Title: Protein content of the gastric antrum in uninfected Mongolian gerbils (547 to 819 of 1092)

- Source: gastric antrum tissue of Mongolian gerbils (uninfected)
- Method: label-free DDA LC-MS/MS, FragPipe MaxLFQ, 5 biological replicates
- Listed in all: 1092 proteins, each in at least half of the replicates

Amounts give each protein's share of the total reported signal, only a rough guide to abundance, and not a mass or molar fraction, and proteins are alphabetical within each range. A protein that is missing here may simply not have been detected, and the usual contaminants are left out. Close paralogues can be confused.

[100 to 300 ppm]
Cryab (Alpha-crystallin B chain) from Rattus norvegicus; Rab7a (Ras-related protein Rab-7a) from Mus musculus; XP_021482167.1 (betaine--homocysteine S-methyltransferase 1); XP_021482434.1 (microtubule-associated protein RP/EB family member 2); XP_021484080.1 (voltage-dependent calcium channel subunit alpha-2/delta-1-like, partial); XP_021484451.1 (cytochrome b5); XP_021486361.1 (neuroblast differentiation-associated protein AHNAK-like, partial); XP_021486618.1 (collagen alpha-1(XVIII) chain isoform X1); XP_021487307.1 (acylcarnitine hydrolase-like isoform X1); XP_021487841.1 (NADH dehydrogenase [ubiquinone] 1 beta subcomplex subunit 7); XP_021488326.1 (murinoglobulin-2-like); XP_021489718.1 (ras-related protein R-Ras isoform X1); XP_021489850.1 (dihydrolipoyllysine-residue succinyltransferase component of 2-oxoglutarate dehydrogenase complex, mitochondrial); XP_021490195.1 (T-complex protein 1 subunit eta).
XP_021490349.1 (synemin isoform X2); XP_021491523.1 (major vault protein); XP_021492592.1 (thy-1 membrane glycoprotein); XP_021493460.1 (farnesyl pyrophosphate synthase isoform X1); XP_021494852.1 (centromere protein V); XP_021494914.1 (cytoplasmic dynein 1 intermediate chain 2 isoform X3); XP_021495572.1 (erlin-2 isoform X1); XP_021496628.1 (START domain-containing protein 10); XP_021496914.1 (radixin isoform X1); XP_021498383.1 (lipoamide acyltransferase component of branched-chain alpha-keto acid dehydrogenase complex, mitochondrial); XP_021498626.1 (annexin A7 isoform X1); XP_021498719.1 (serum deprivation-response protein); XP_021498744.1 (membrane-associated progesterone receptor component 2); XP_021499463.1 (sodium/hydrogen exchanger 1).
XP_021499614.1 (galectin-4); XP_021500740.1 (sulfide:quinone oxidoreductase, mitochondrial); XP_021501610.1 (mitogen-activated protein kinase 1); XP_021501899.1 (interferon-induced transmembrane protein 3); XP_021503007.1 (pyruvate dehydrogenase E1 component subunit beta, mitochondrial); XP_021503276.1 (EH domain-containing protein 4); XP_021503691.1 (villin-like protein isoform X1); XP_021503774.1 (glycine--tRNA ligase); XP_021504538.1 (AP-3 complex subunit delta-1); XP_021506483.1 (pyridoxal-dependent decarboxylase domain-containing protein 1 isoform X4); XP_021507501.1 (neutral alpha-glucosidase AB isoform X2); XP_021507809.1 (nidogen-2); XP_021507864.1 (gamma-adducin isoform X1); XP_021509721.1 (vesicle-associated membrane protein 8).
XP_021511675.1 (dolichyl-diphosphooligosaccharide--protein glycosyltransferase subunit STT3B); XP_021512397.1 (LIM and senescent cell antigen-like-containing domain protein 1 isoform X4); XP_021513175.1 (2-oxoisovalerate dehydrogenase subunit alpha, mitochondrial); XP_021513205.1 (polyadenylate-binding protein 1); XP_021514313.1 (dihydrolipoyllysine-residue acetyltransferase component of pyruvate dehydrogenase complex, mitochondrial); XP_021514743.1 (utrophin-like, partial); XP_021516196.1 (cytoskeleton-associated protein 4); XP_021516380.1 (glycogen phosphorylase, brain form); XP_021518326.1 (membrane-associated progesterone receptor component 1); XP_021519664.1 (28S ribosomal protein S36, mitochondrial); XP_021519855.1 (DCC-interacting protein 13-alpha); YP_008994658.1 (cytochrome c oxidase subunit II).

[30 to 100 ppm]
Arl8b (ADP-ribosylation factor-like protein 8B) from Rattus norvegicus; Edf1 (Endothelial differentiation-related factor 1) from Rattus norvegicus; Eif2s1 (Eukaryotic translation initiation factor 2 subunit 1) from Rattus norvegicus; NP_001020576.2 (ruvB-like 2); NP_001039154.1 (26S proteasome regulatory subunit 4); NP_001096727.1 (sorting nexin-12); NP_001101323.1 (LUC7-like 2 pre-mRNA splicing factor); NP_001101827.1 (MOB kinase activator 1B); NP_001157721.1 (tropomyosin alpha-1 chain isoform Tpm1.2st); NP_001230981.1 (guanine nucleotide-binding protein); NP_001252892.1 (splicing factor 3B subunit 1); Otub1 (Ubiquitin thioesterase OTUB1) from Rattus norvegicus.
Psma2 (Proteasome subunit alpha type-2) from Mus musculus; Rala (Ras-related protein Ral-A) from Mus musculus; RBM39 (RNA-binding protein 39) from Pongo abelii; RPL10 (Large ribosomal subunit protein uL16) from Papio anubis; Ruvbl1 (RuvB-like 1) from Mus musculus; Sec22b (Vesicle-trafficking protein SEC22b) from Rattus norvegicus; Srp54 (Signal recognition particle subunit SRP54) from Mus musculus; XP_003503689.1 (heterogeneous nuclear ribonucleoprotein R isoform X2); XP_005076004.1 (26S proteasome non-ATPase regulatory subunit 3); XP_005348170.1 (40S ribosomal protein SA); XP_005370422.1 (dynamin-1-like protein isoform X12); XP_008826411.1 (protein S100-A10).
XP_021482191.1 (apoptosis-inducing factor 1, mitochondrial isoform X1); XP_021482452.1 (tRNA-splicing ligase RtcB homolog); XP_021482611.1 (Golgi-associated plant pathogenesis-related protein 1); XP_021482843.1 (phosphoglucomutase-1 isoform X2); XP_021482984.1 (apoptosis inhibitor 5 isoform X2); XP_021483157.1 (ATP-citrate synthase); XP_021483159.1 (2',3'-cyclic-nucleotide 3'-phosphodiesterase isoform X1); XP_021483265.1 (plasmalemma vesicle-associated protein); XP_021483737.1 (thioredoxin); XP_021483758.1 (corticosteroid-binding globulin-like); XP_021483891.1 (desmocollin-2); XP_021483979.1 (utrophin-like, partial).
XP_021484170.1 (desmoglein-2, partial); XP_021484313.1 (kinesin-1 heavy chain-like); XP_021484872.1 (alpha-1-antitrypsin); XP_021485177.1 (heterogeneous nuclear ribonucleoprotein H2); XP_021485672.1 (LEM domain-containing protein 2); XP_021486333.1 (kinesin-1 heavy chain-like); XP_021486339.1 (kinesin-1 heavy chain-like, partial); XP_021486586.1 (2,4-dienoyl-CoA reductase, mitochondrial); XP_021486594.1 (unconventional myosin-Id); XP_021487392.1 (proteasome subunit alpha type-5); XP_021487475.1 (malectin isoform X1); XP_021487507.1 (ATP synthase subunit gamma, mitochondrial isoform X1).
XP_021487568.1 (vesicle-fusing ATPase); XP_021487596.1 (glycylpeptide N-tetradecanoyltransferase 1); XP_021487916.1 (cAMP-dependent protein kinase catalytic subunit alpha isoform X1); XP_021488199.1 (alanine--tRNA ligase, cytoplasmic); XP_021488203.1 (ATP-dependent RNA helicase DDX19A isoform X1); XP_021488324.1 (beta-2-syntrophin); XP_021488368.1 (drebrin-like protein isoform X1); XP_021488478.1 (3-hydroxyisobutyrate dehydrogenase, mitochondrial); XP_021488533.1 (ATP-dependent RNA helicase A isoform X1); XP_021488839.1 (acyl-CoA dehydrogenase family member 10); XP_021488938.1 (tight junction protein ZO-1 isoform X1); XP_021489310.1 (protein enabled homolog isoform X1).
XP_021489498.1 (nucleosome assembly protein 1-like 4 isoform X1); XP_021489767.1 (protein TFG isoform X1); XP_021489976.1 (coiled-coil domain-containing protein 47); XP_021490303.1 (protein FAM162A); XP_021490330.1 (protein disulfide-isomerase A5); XP_021490888.1 (inter-alpha-trypsin inhibitor heavy chain H1 isoform X2); XP_021491312.1 (ATP-binding cassette sub-family E member 1); XP_021491398.1 (sorting nexin-9); XP_021491746.1 (ferritin heavy chain); XP_021492193.1 (glutathione reductase, mitochondrial); XP_021492230.1 (fatty acid-binding protein, heart); XP_021492253.1 (coatomer subunit beta').
XP_021492436.1 (eukaryotic translation initiation factor 3 subunit D); XP_021492486.1 (protein transport protein Sec23B isoform X1); XP_021492715.1 (tyrosine--tRNA ligase, cytoplasmic isoform X1); XP_021492983.1 (septin-8 isoform X1); XP_021493113.1; XP_021493178.1 (voltage-dependent anion-selective channel protein 2); XP_021493273.1 (staphylococcal nuclease domain-containing protein 1); XP_021493658.1 (SH2 domain-containing protein 4A); XP_021493794.1 (6-phosphogluconolactonase isoform X2); XP_021493865.1 (constitutive coactivator of PPAR-gamma-like protein 1); XP_021494467.1 (histone H1x); XP_021494505.1 (coatomer subunit gamma-1).
XP_021494743.1 (lambda-crystallin homolog); XP_021494794.1 (drebrin isoform X1); XP_021495535.1 (protein ABHD14B); XP_021495914.1 (STE20-like serine/threonine-protein kinase isoform X1); XP_021496189.1 (glutathione synthetase); XP_021496496.1 (NADH dehydrogenase [ubiquinone] iron-sulfur protein 3, mitochondrial); XP_021496841.1 (cytochrome c oxidase assembly factor 3 homolog, mitochondrial); XP_021496940.1 (40S ribosomal protein S24, partial); XP_021496995.1 (adenosylhomocysteinase 3 isoform X2); XP_021497071.1 (succinate-semialdehyde dehydrogenase, mitochondrial); XP_021497124.1 (lipolysis-stimulated lipoprotein receptor isoform X1); XP_021497159.1 (sialic acid synthase).
XP_021497169.1 (acidic leucine-rich nuclear phosphoprotein 32 family member B isoform X1); XP_021497172.1 (collagen alpha-1(XV) chain isoform X1); XP_021497690.1 (puromycin-sensitive aminopeptidase); XP_021497799.1 (creatine kinase M-type); XP_021497846.1 (vasodilator-stimulated phosphoprotein isoform X2); XP_021497853.1 (basal cell adhesion molecule); XP_021498254.1 (tryptophan--tRNA ligase, cytoplasmic); XP_021498622.1 (protein transport protein Sec24C isoform X1); XP_021498843.1 (NADH-cytochrome b5 reductase 3); XP_021499025.1 (dual specificity mitogen-activated protein kinase kinase 4 isoform X1); XP_021499308.1 (lysozyme C-2); XP_021499408.1 (NADH dehydrogenase [ubiquinone] 1 beta subcomplex subunit 9).
XP_021499448.1 (interleukin enhancer-binding factor 3 isoform X1); XP_021499548.1 (arfaptin-1 isoform X1); XP_021499669.1 (syntaxin-12); XP_021499719.1 (phosphatidylinositol-binding clathrin assembly protein isoform X1); XP_021500105.1 (propionyl-CoA carboxylase alpha chain, mitochondrial isoform X1); XP_021500777.1 (isocitrate dehydrogenase); XP_021500799.1 (serine/threonine-protein kinase PAK 2); XP_021500817.1 (cystathionine beta-synthase isoform X1); XP_021501442.1 (protein transport protein Sec23A); XP_021501594.1 (beta-sarcoglycan); XP_021501785.1 (heterogeneous nuclear ribonucleoprotein D0 isoform X1); XP_021501898.1 (epidermal growth factor receptor kinase substrate 8-like protein 2).
XP_021501905.1 (AP-2 complex subunit alpha-2 isoform X1); XP_021502351.1 (elastin isoform X1); XP_021502791.1 (junctional adhesion molecule A); XP_021503218.1 (eukaryotic translation initiation factor 3 subunit B); XP_021503503.1 (NADH dehydrogenase [ubiquinone] 1 alpha subcomplex subunit 12); XP_021503722.1 (3-ketoacyl-CoA thiolase B, peroxisomal-like); XP_021504186.1 (NADH-ubiquinone oxidoreductase 75 kDa subunit, mitochondrial); XP_021504201.1 (neural cell adhesion molecule 1); XP_021504313.1; XP_021504951.1 (3-hydroxyisobutyryl-CoA hydrolase, mitochondrial); XP_021505009.1 (NADPH--cytochrome P450 reductase); XP_021505046.1 (threonine--tRNA ligase, cytoplasmic).
XP_021505299.1 (dnaJ homolog subfamily B member 4); XP_021505666.1 (cation-dependent mannose-6-phosphate receptor); XP_021505945.1 (dipeptidyl peptidase 3); XP_021505986.1 (dehydrogenase/reductase SDR family member 4); XP_021506148.1 (voltage-dependent anion-selective channel protein 3 isoform X1); XP_021506263.1 (coatomer subunit alpha isoform X1); XP_021506518.1 (kinectin); XP_021506833.1 (phosphatidate cytidylyltransferase 2); XP_021507239.1 (bifunctional purine biosynthesis protein PURH); XP_021507277.1 (beta-enolase); XP_021507384.1 (histidine--tRNA ligase, cytoplasmic); XP_021507467.1 (prostaglandin reductase 1).
XP_021507709.1 (nuclear mitotic apparatus protein 1); XP_021507745.1 (enoyl-CoA delta isomerase 2, mitochondrial isoform X1); XP_021507764.1 (integrin alpha-5); XP_021507811.1 (V-type proton ATPase subunit B, brain isoform); XP_021507913.1 (26S proteasome non-ATPase regulatory subunit 6); XP_021507968.1 (protein NDRG2 isoform X1); XP_021508078.1 (vacuolar protein sorting-associated protein 4B); XP_021508100.1 (SUN domain-containing protein 2 isoform X1); XP_021508128.1 (eukaryotic translation initiation factor 3 subunit); XP_021508306.1 (cytoplasmic FMR1-interacting protein 1 isoform X1); XP_021508430.1 (huntingtin-interacting protein 1-related protein); XP_021509151.1 (argininosuccinate synthase).
XP_021509281.1 (electron transfer flavoprotein-ubiquinone oxidoreductase, mitochondrial); XP_021509282.1 (peptidyl-prolyl cis-trans isomerase D); XP_021509336.1 (leukocyte elastase inhibitor); XP_021509442.1 (sushi domain-containing protein 2 isoform X1); XP_021509457.1 (F-actin-capping protein subunit alpha-2); XP_021509924.1 (secretory carrier-associated membrane protein 1); XP_021509964.1 (kinesin-like protein KIF13B); XP_021510392.1 (dynactin subunit 1-like isoform X5); XP_021510600.1 (poly); XP_021510605.1 (protein stum homolog); XP_021511017.1 (cytoplasmic dynein 1 light intermediate chain 2); XP_021511169.1 (ATP-binding cassette sub-family D member 3).
XP_021511494.1 (ATP-dependent 6-phosphofructokinase, muscle type); XP_021511514.1 (tenascin-X-like, partial); XP_021511552.1 (spliceosome RNA helicase DDX39B); XP_021511736.1 (CD166 antigen isoform X1); XP_021512128.1 (aflatoxin B1 aldehyde reductase member 2); XP_021512150.1 (peroxiredoxin-6); XP_021512431.1 (antithrombin-III); XP_021512463.1 (V-type proton ATPase catalytic subunit A, partial); XP_021512748.1 (ATP-dependent 6-phosphofructokinase, platelet type isoform X1); XP_021512892.1 (T-complex protein 1 subunit zeta); XP_021512905.1 (protein NipSnap homolog 2 isoform X1); XP_021513009.1 (protein phosphatase 1 regulatory subunit 12C isoform X1).
XP_021513038.1 (myb-binding protein 1A); XP_021513092.1 (proteasome subunit beta type-1); XP_021513447.1 (valacyclovir hydrolase); XP_021513479.1 (melanoma inhibitory activity protein 3 isoform X1); XP_021513718.1 (prolow-density lipoprotein receptor-related protein 1); XP_021514133.1 (histidine triad nucleotide-binding protein 2, mitochondrial); XP_021514199.1 (protein LYRIC isoform X2); XP_021514417.1 (plakophilin-2 isoform X1); XP_021514441.1 (catalase); XP_021514453.1 (ATP synthase F(0) complex subunit B1, mitochondrial); XP_021514945.1 (glucose-6-phosphate 1-dehydrogenase); XP_021514966.1.
XP_021515022.1 (anion exchange protein 2 isoform X1); XP_021515346.1 (PDZ and LIM domain protein 5 isoform X1); XP_021515377.1 (beta-1-syntrophin, partial); XP_021515508.1 (bifunctional 3'-phosphoadenosine 5'-phosphosulfate synthase 2 isoform X1); XP_021515758.1 (isocitrate dehydrogenase); XP_021515807.1 (succinyl-CoA:3-ketoacid coenzyme A transferase 1, mitochondrial, partial); XP_021515822.1 (integrin alpha-7 isoform X1); XP_021516098.1 (torsin-1A-interacting protein 1 isoform X1); XP_021516402.1 (junction plakoglobin); XP_021516474.1 (twinfilin-1); XP_021516808.1 (carnitine O-palmitoyltransferase 2, mitochondrial); XP_021517416.1 (delta-sarcoglycan, partial).
XP_021517525.1 (NAD(P)H-hydrate epimerase); XP_021518266.1 (acylamino-acid-releasing enzyme); XP_021518308.1 (mitochondrial import receptor subunit TOM70); XP_021518319.1 (dystroglycan); XP_021518327.1 (dihydropyrimidinase-related protein 3-like, partial); XP_021518623.1 (glutamine--tRNA ligase); XP_021518807.1 (eukaryotic translation initiation factor 2 subunit 2 isoform X1); XP_021518853.1 (peptidyl-prolyl cis-trans isomerase F, mitochondrial); XP_021518875.1 (calcium/calmodulin-dependent protein kinase type II subunit delta isoform X1); XP_021519107.1 (acetyl-coenzyme A synthetase 2-like, mitochondrial); XP_021519395.1 (sorting nexin-2); XP_021519411.1 (fumarate hydratase, mitochondrial, partial).
XP_021519633.1 (eosinophil peroxidase); XP_021520029.1 (actin-related protein 2/3 complex subunit 2); XP_021520554.1 (tubulin alpha-4A chain).